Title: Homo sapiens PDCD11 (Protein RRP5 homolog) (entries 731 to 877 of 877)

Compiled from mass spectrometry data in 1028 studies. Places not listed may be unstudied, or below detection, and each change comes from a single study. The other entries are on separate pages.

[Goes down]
- 10-week cortical organoids differentiated from human induced pluripotent stem cells vs human induced pluripotent stem cells (UCLiOO017-A-1 line) | cortical organoids (BrainPhys medium) vs undifferentiated iPSCs | 46x (n=3)
- human neural stem cells differentiated in culture for 14 days vs human neural stem cells in culture | 14 days of differentiation (PBS) vs undifferentiated | 1.9x (n=3)
- human neocortex-derived neuroepithelial stem cell cultures | 30 days of differentiation vs undifferentiated stem cells | 2.5x (n=3)
- human neocortex-derived neuroepithelial stem cell cultures | 60 days of differentiation vs undifferentiated stem cells | 2.2x (n=3)
- human neocortex-derived neuroepithelial stem cell cultures | 90 days of differentiation vs undifferentiated stem cells | 3.6x (n=3)
- human neocortex-derived neuroepithelial stem cell cultures | 120 days of differentiation vs undifferentiated stem cells | 1.5x (n=2)
- human DU145 prostate cancer cells | menadione vs untreated | 1.7x (n=4)
- embryoid bodies differentiated from human hi12 iPSCs vs human hi12 induced pluripotent stem cells | embryoid bodies vs iPSCs | 1.4x (n=3)
- embryoid bodies differentiated from human H9 embryonic stem cells vs human H9 embryonic stem cells | embryoid body differentiation vs undifferentiated stem cells | 1.3x (n=3)
- embryoid bodies differentiated from human HS980 embryonic stem cells vs human HS980 embryonic stem cells | embryoid body differentiation vs undifferentiated stem cells | 1.4x (n=3)
- FACS-sorted erythroid cells from in vitro differentiation of human CD34+ hematopoietic stem and progenitor cells | orthochromatic stage vs polychromatophilic stage | 1.9x (n=4)
- human EW-7 Ewing sarcoma cells with doxycycline-inducible EWSR1-FLI1 shRNA | doxycycline-induced EWSR1-FLI1 knockdown vs untreated | 1.7x (n=3)
- human HEK293T cells | chronic heat stress 39 °C for 4 days vs 37 °C, Hsp90α knockout | 2.2x (n=3)
- human HEK293T cells | chronic heat stress 39 °C for 4 days vs 37 °C, Hsp90β knockout | 2x (n=3)
- human induced pluripotent stem cells undergoing hepatogenic differentiation | day 12 of hepatogenic differentiation vs day 0 undifferentiated | 4.5x (n=4)
- human HT-1080 fibrosarcoma cells | miR-940 overexpression vs control pre-miR transfection | 2x (n=4)
- human HT-1080 cells | PSTK knockout vs wild type, both treated with BSO | 1.5x (n=5)
- human hTERT RPE-1 retinal pigment epithelial cells | ionizing radiation-induced senescence vs proliferating cells | 2.2x (n=4)
- human imBMEP-A immortalized bone marrow erythroid progenitor cells | day 7 vs day 0 of differentiation | 12x (n=8)
- induced hepatocytes differentiated from human iPSCs in culture vs human induced pluripotent stem cells | induced hepatocytes vs iPSCs, both control | 2.3x (n=5)
- human hiPSC-derived Ngn2-induced neurons vs human hiPSCs | Ngn2-induced neurons (18 days) vs hiPSCs | 3.7x (n=2)
- human iPSC-derived NGN2-induced glutamatergic neurons | differentiation time point 10 vs time point 1 | 1.9x (n=2)
- H9 human embryonic stem cells differentiating into induced neurons by NGN2 induction | day 1 vs day 0 of neuronal differentiation | 2x (n=2)
- H9 human embryonic stem cells differentiating into induced neurons by NGN2 induction | day 2 vs day 0 of neuronal differentiation | 2.7x (n=2)
- H9 human embryonic stem cells differentiating into induced neurons by NGN2 induction | day 4 vs day 0 of neuronal differentiation | 2.7x (n=2)
- H9 human embryonic stem cells differentiating into induced neurons by NGN2 induction | day 6 vs day 0 of neuronal differentiation | 3.5x (n=2); this study has 3 more such comparisons
- human iPSC-derived NGN2-induced glial-free excitatory neurons (igNeurons) differentiated from iPSCs | 9 days of differentiation vs undifferentiated iPSCs | 3.8x (n=3)
- human iPSC-derived NGN2-induced glial-free excitatory neurons (igNeurons) differentiated from iPSCs | day 40 neurons vs undifferentiated iPSCs | 11x (n=3)
- human iPSC-derived cells carrying doxycycline-inducible NGN2, cultured feeder-free | day 7 of neuronal induction vs undifferentiated iPSCs | 2.3x (n=3)
- human iPSC-derived cells carrying doxycycline-inducible NGN2, cultured feeder-free | day 14 of neuronal induction vs undifferentiated iPSCs | 2.1x (n=3)
- human iPSC-derived cardiomyocytes | day 60 vs day 5 of maturation, wild type | 4.3x (n=3)
- human iPSC-derived cardiomyocytes | day 60 vs day 5 of maturation, cTnC D65A mutant | 2.4x (n=3)
- human iPSC-derived endothelial cells vs human induced pluripotent stem cells | iPSC-derived endothelial cells (day 21) vs undifferentiated iPSCs | 4.1x (n=3)
- human induced pluripotent stem cells differentiated into keratinocytes in culture | day 17 of differentiation vs day 0 | 3.5x (n=5)
- human Ff-I01 iPSCs differentiated into hepatocyte-like cells in 2D culture | day 17 of differentiation vs day 0 iPSCs | 1.4x (n=2)
- human Ff-I01 iPSCs differentiated into hepatocyte-like cells in 2D culture | day 21 of differentiation vs day 0 iPSCs | 1.7x (n=3)
- human jejunal enteroids derived from adult stem cells | apical-out suspension culture vs Matrigel culture, both in differentiation medium for 6 days | 2.8x (n=4)
- NP-40-soluble proteins of human K562 cells | heat shock (0 h recovery) vs mock shock | 1.8x (n=3)
- NP-40-soluble proteins of human K562 cells | heat shock (2 h recovery) vs mock shock | 1.5x (n=3)
- lysosomes isolated by Lyso-IP from human K562 CRISPRi cells (total lysosomal extract) | MYLIP knockdown vs non-targeting control | 2x (n=3)
- lysosomes isolated by Lyso-IP from human K562 CRISPRi cells (total lysosomal extract) | ATP6V1E1 knockdown vs non-targeting control | 3.4x (n=3)
- human LNCaP cells grown in charcoal-stripped serum medium | 10 nM R1881 vs ethanol vehicle | 1.8x (n=3)
- human LUHMES cells differentiated towards neurons in culture | day 15 of differentiation vs day 0, wild type | 3.5x (n=3)
- membrane proteins from human lung adenocarcinoma cell lines | CL1-5 cell line vs CL1-0 cell line | quantified only in CL1-0 (n=3)
- human MCF10A cells | TGF-β1 (10 days) vs untreated | 1.4x (n=2)
- human MCF7 breast cancer cells | long-term estrogen-deprived (LTED) vs parental, both serum-starved and unstimulated | 1.6x (n=3)
- human MCF7 breast cancer cells | long-term estrogen-deprived (LTED) cells in their own estrogen-free medium vs parental cells in normal medium | 1.8x (n=3)
- human MCF7 breast cancer cells | long-term estrogen deprivation vs parental regular medium | 1.9x (n=3)
- human MDA-MB-231 breast cancer cells | palbociclib (7 days) vs DMSO, in serum-containing medium | 2.2x (n=2)
- human MDA-MB-231 breast cancer cells | palbociclib (7 days) vs DMSO, serum-free medium for the last 24 h | 1.9x (n=3)
- human MDA-MB-231 breast cancer cells vs human MCF-10A breast epithelial cells | MDA-MB-231 triple-negative breast cancer cells vs non-tumorigenic MCF-10A cells | 4x (n=9)
- neural progenitor cells differentiated from human induced pluripotent stem cells vs human induced pluripotent stem cells | neural progenitor cells vs pluripotent stem cells | 3.2x (n=6)
- human OV231 ovarian cancer cells | wheldone (1 µM, 24 h) vs DMSO | 1.8x (n=3)
- human OV81.2 ovarian cancer cells | wheldone (1 µM, 24 h) vs DMSO | 1.7x (n=3)
- human high-grade serous ovarian cancer cells | MEK inhibitor (72 h) vs DMSO | 1.7x (n=3)
- human OVCAR3 ovarian cancer cells | wheldone (1 µM, 24 h) vs DMSO | 1.5x (n=3)
- human PANC-1 pancreatic cancer cells | RMC-7977 (168 h) vs DMSO | 1.7x (n=3)
- human PaTu-8902 pancreatic cancer cells | 5 uM brequinar (24 h) vs DMSO | 2.9x (n=3)
- human PaTu-8902 pancreatic cancer cells | 500 nM brequinar (7 days) vs DMSO | 3.3x (n=3)
- human PaTu-8902 pancreatic cancer cells | 5 uM brequinar (7 days) vs DMSO | 7.5x (n=3)
- human PaTu-8988T pancreatic cancer cells | 5 uM brequinar (24 h) vs DMSO | 3.6x (n=3)
- human PC3 prostate cancer cells vs human RWPE-1 benign prostate epithelial cells | PC3 prostate cancer cells vs benign RWPE-1 cells, both in MEM | 1.5x (n=3)
- human RD embryonal rhabdomyosarcoma cells | STAU1 knockdown vs control | 1.5x (n=3)
- human ReNcell neural stem cells differentiated into neurons | day 3 vs day 0 of neuronal induction, 2D culture | 1.6x (n=2)
- human ReNcell neural stem cells differentiated into neurons | day 8 vs day 0 of neuronal induction, 2D culture | 2.4x (n=2)
- human ReNcell neural stem cells differentiated into neurons | day 18 vs day 0 of neuronal induction, 2D culture | 2x (n=2)
- human ReNcell neural stem cells differentiated into neurons | day 3 vs day 0 of neuronal induction, 3D culture | 1.7x (n=2)
- human ReNcell neural stem cells differentiated into neurons | day 8 vs day 0 of neuronal induction, 3D culture | 1.5x (n=2)
- human RPE1 cells arrested in G1 with palbociclib | palbociclib 6 days vs 2 days | 1.3x (n=3)
- DNA-cross-linked proteins purified (PxP) from human RPE1 cells | 6 h recovery vs no recovery after 1.75 mM formaldehyde, wild type | 3.3x (n=3)
- DNA-cross-linked proteins purified (PxP) from human RPE1 cells | 6 h recovery vs no recovery after 1.75 mM formaldehyde, CSB knockout | 4.1x (n=3)
- human SH-SY5Y neuroblastoma cells | differentiated vs undifferentiated, wild type | 1.8x (n=3)
- human SH-SY5Y neuroblastoma cells | retinoic acid then retinoic acid plus TPA in 10% FBS for 6 days vs undifferentiated | 1.8x (n=3)
- human SH-SY5Y neuroblastoma cells | retinoic acid then retinoic acid plus TPA in 3% FBS for 6 days vs undifferentiated | 2.7x (n=3)
- human pluripotent stem cells differentiating into cerebral organoids | 8 days vs 0 min of differentiation | 1.4x (n=4)
- human SW620 colorectal cancer cells | oxaliplatin vs untreated, both with scramble siRNA | quantified only in siScramble (n=3)
- human SW620 colorectal cancer cells | oxaliplatin vs untreated, both with OGT knockdown | quantified only in siOGT (n=3)
- PMA-differentiated human THP-1 macrophages vs human THP-1 cells | PMA-differentiated M0 macrophages vs undifferentiated THP-1 monocytes | 1.6x (n=3)
- human U1 promonocytic cells latently infected with HIV-1 | DON plus prostratin vs untreated | 1.4x (n=3)
- human WI-38 fibroblast cells | aging vs control | 1.9x

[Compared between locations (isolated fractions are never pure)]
- Homo sapiens | embryonal carcinoma cells vs foreskin fibroblasts | 32x higher (n=3)
- Homo sapiens CD4+ T cells | nucleus vs cytosol, resting cells | 12x higher (n=3)
- Homo sapiens cultured cells | nucleus vs cytoplasm in mock-infected cells | 36x higher (n=4)
- Homo sapiens | embryonic stem cells vs foreskin fibroblasts | 38x higher (n=3)
- laser-microdissected epithelial cells from human fallopian tube lesions and high-grade serous carcinoma | FOXJ1-positive vs FOXJ1-negative epithelium | 2x lower (n=25)
- Homo sapiens | fibroblasts vs embryonic stem cells | 1.7x lower (n=3)
- Homo sapiens | fibroblasts vs iPSCs | 2.2x lower (n=3)
- Homo sapiens | foreskin fibroblasts vs H9 embryonic stem cells | 1.6x lower (n=3)
- Homo sapiens | foreskin fibroblasts vs HS980 embryonic stem cells | 1.6x lower (n=3)
- Homo sapiens | HCT116 vs HCT15 cells, both with BSA vehicle | 2.2x higher (n=6)
- Homo sapiens HEK293F cells | nuclear fraction vs cytoplasmic fraction | quantified only in nucleus input (n=4)
- Homo sapiens | HepG2 cells vs PH5CH hepatocytes | 2x higher (n=3)
- Homo sapiens | HT-29 cells vs iPSCs | 1.6x lower (n=3)
- Homo sapiens | HUVECs vs iPSCs | 3.7x lower (n=3)
- Homo sapiens | KURAMOCHI vs OVSAHO cells | 2.2x lower (n=6)
- Homo sapiens | KURAMOCHI vs NIHOVCAR3 cells | 2.4x lower (n=6)
- Homo sapiens | liver sinusoidal endothelial cells vs hepatocytes | 2.8x higher (n=3)
- Homo sapiens | MCF-7 vs HEK293 cells | 1.7x lower (n=3)
- human neural stem cells | nucleus vs whole cell input | 2.1x higher (n=4)
- human neural stem cells | nucleus vs cytosol | 1.7x higher (n=4)
- Homo sapiens | hSYN1::dTomato+ neurons vs SOX2::EGFP+ progenitors at day 40 | 1.4x lower (n=3)
- Homo sapiens | skull vs pelvis | 2.3x lower (n=15)
- Homo sapiens | whole adipose tissue vs stromal vascular fraction | 3.3x higher (n=7)

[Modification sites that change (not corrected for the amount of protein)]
- K1191 acetylation (Q14690): human HAP1 cells | HDAC3 knockout with catalytically inactive HDAC3 vs wild type | 1.6x higher (n=3)
- K122 acetylation (Q14690): human HAP1 cells | HDAC3 knockout with catalytically inactive HDAC3 vs wild type | 1.4x higher (n=3)
- K1363 acetylation (Q14690): human HAP1 cells | HDAC3 knockout with catalytically inactive HDAC3 vs wild type | 2.1x higher (n=3)
- K1457 acetylation (Q14690): human HAP1 cells | HDAC3 knockout with catalytically inactive HDAC3 vs wild type | 1.4x higher (n=3)
- K1467 acetylation (Q14690): human HAP1 cells | HDAC3 knockout with catalytically inactive HDAC3 vs wild type | 1.7x higher (n=3)
- K1647 acetylation (Q14690): human HAP1 cells | HDAC3 knockout with catalytically inactive HDAC3 vs wild type | 1.7x higher (n=3)
- K167 acetylation (Q14690): human HAP1 cells | HDAC3 knockout with catalytically inactive HDAC3 vs wild type | 1.7x higher (n=3)
- K1706 acetylation (Q14690): human HAP1 cells | HDAC3 knockout with catalytically inactive HDAC3 vs wild type | 1.5x higher (n=3)
- K1725 acetylation (Q14690): human HAP1 cells | HDAC3 knockout with catalytically inactive HDAC3 vs wild type | 1.4x higher (n=3)
- K1849 acetylation (Q14690): human HAP1 cells | HDAC3 knockout with catalytically inactive HDAC3 vs wild type | 1.3x higher (n=3)
- K219 acetylation (Q14690): human HAP1 cells | MS-275 (3 µM, 24 h) vs untreated | 1.5x higher (n=3)
- K219 acetylation (Q14690): human HAP1 cells | HDAC3 knockout with catalytically inactive HDAC3 vs wild type | 1.8x higher (n=3)
- K378 acetylation (Q14690): human HAP1 cells | HDAC3 knockout with catalytically inactive HDAC3 vs wild type | 1.7x higher (n=3)
- K412 acetylation (Q14690): human HAP1 cells | HDAC3 knockout with catalytically inactive HDAC3 vs wild type | 1.5x higher (n=3)
- K418 acetylation (Q14690): human HAP1 cells | HDAC3 knockout with catalytically inactive HDAC3 vs wild type | 1.4x higher (n=3)
- K504 acetylation (Q14690): human HAP1 cells | HDAC3 knockout with catalytically inactive HDAC3 vs wild type | 1.5x higher (n=3)
- K515 acetylation (Q14690): human HAP1 cells | HDAC3 knockout with catalytically inactive HDAC3 vs wild type | 1.9x higher (n=3)
- K560 acetylation (Q14690): human HAP1 cells | HDAC3 knockout with catalytically inactive HDAC3 vs wild type | 1.5x higher (n=3)
- K790 acetylation (Q14690): human HAP1 cells | HDAC3 knockout with catalytically inactive HDAC3 vs wild type | 1.6x higher (n=3)
- S1360 phosphorylation (Q14690): human MIA PaCa-2 pancreatic cancer cells | MRTX1257 (24 h) vs DMSO | 1.3x lower (n=4)
- S1360 phosphorylation (Q14690): human OVCAR5 ovarian cancer cells | cisplatin for 24 h vs untreated, V5 control cells | 7.1x lower (n=4)
- S1360 phosphorylation (Q14690): human OVCAR5 ovarian cancer cells | cisplatin for 24 h vs untreated, V5-CT45 cells | 11x lower (n=4)
- S1360 phosphorylation (Q14690): human retinal pigment epithelial cells | USP7 inhibitor (2 h) vs untreated | 1.6x lower (n=3)
- S1360 phosphorylation (Q14690): human retinal pigment epithelial cells | okadaic acid vs untreated | 1.6x lower (n=3)
- S1360 phosphorylation (Q14690): human SW837 colorectal cancer cells | MRTX1257 (24 h) vs DMSO | 1.4x lower (n=4)
- S1360 phosphorylation (Q14690): human SW837 colorectal cancer cells | MRTX1257 (72 h) vs DMSO | 1.9x lower (n=4)
- S1498 phosphorylation (Q14690): human PANC-1 pancreatic carcinoma cells | vvDD-IL2 vaccinia virus infection vs mock | 1.8x lower (n=4)
- S1498 phosphorylation (Q14690): human retinal pigment epithelial cells | USP7 inhibitor (2 h) vs untreated | 1.4x lower (n=3)
- S1498 phosphorylation (Q14690): human retinal pigment epithelial cells | USP7 inhibitor (4 h) vs untreated | 1.3x lower (n=2)
- S1498 phosphorylation (Q14690): human RPE-1 retinal pigment epithelial cells | DYRK1A(WT)-SFB overexpression vs parental | 2x lower (n=4)
- S1498 phosphorylation (Q14690): human RPE-1 retinal pigment epithelial cells | kinase-dead DYRK1A(K188R)-SFB vs wild-type DYRK1A-SFB overexpression | 1.6x higher (n=4)
- S1825 phosphorylation (Q14690): human HepG2 cells | 10% serum (10 min) vs untreated | 2.4x higher (n=4)
- S26 phosphorylation (Q14690): human retinal pigment epithelial cells | USP7 inhibitor (2 h) vs untreated | 1.8x higher (n=3)
- S26 phosphorylation (Q14690): human retinal pigment epithelial cells | USP7 inhibitor (4 h) vs untreated | 2x higher (n=2)
- S36 phosphorylation (Q14690): human PANC-1 pancreatic carcinoma cells | vvDD-IL2 vaccinia virus infection vs mock | 1.3x lower (n=4)
- S36 phosphorylation (Q14690): human pancreatic ductal adenocarcinoma cells | copanlisib (24 h) vs vehicle control (24 h) | 2.1x lower (n=3)
- S36 phosphorylation (Q14690): human pancreatic ductal adenocarcinoma cells | copanlisib plus subasumstat (24 h) vs vehicle control (24 h) | 2.2x lower (n=3)
- S7 phosphorylation (Q14690): human A549 cells | HBSS starvation (1 h) vs fed DMEM | 1.7x lower (n=6)
- S926 phosphorylation (Q14690): human DLD-1 cells | 10% serum (10 min) vs untreated | 2x lower (n=4)
- S926 phosphorylation (Q14690): human HCT116 cells | Salmonella infection (30 min) vs uninfected | 1.8x lower (n=3)
- T1012 phosphorylation (Q14690): human retinal pigment epithelial cells | USP7 inhibitor (2 h) vs untreated | 2x higher (n=3)
- T1012 phosphorylation (Q14690): human retinal pigment epithelial cells | USP7 inhibitor (4 h) vs untreated | 2.9x higher (n=2)
- T437 phosphorylation (Q14690): human RPE-1 retinal pigment epithelial cells | DYRK1A(WT)-SFB overexpression vs parental | 1.9x lower (n=4)
- T437 phosphorylation (Q14690): human RPE-1 retinal pigment epithelial cells | kinase-dead DYRK1A(K188R)-SFB vs wild-type DYRK1A-SFB overexpression | 2.1x higher (n=4)